# Translation initiation factor 2 (IF-2, GTPase) (PA3203) in Pseudomonas aeruginosa [Q9HZ37]

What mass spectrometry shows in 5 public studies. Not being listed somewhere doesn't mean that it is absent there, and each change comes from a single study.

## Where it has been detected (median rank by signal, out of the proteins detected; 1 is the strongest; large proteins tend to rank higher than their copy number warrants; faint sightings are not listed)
cultured cells (Pseudomonas aeruginosa with Pseudomonas phage WCHPA-P1) — rank 2200 of 3400 (1 study)
cultured cells — rank 2100 of 3300 (3 studies, 1800 to 2800)

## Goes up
10 µM D3 vs DMSO — Pseudomonas aeruginosa PAO1 cells — 4.4-fold (n=4)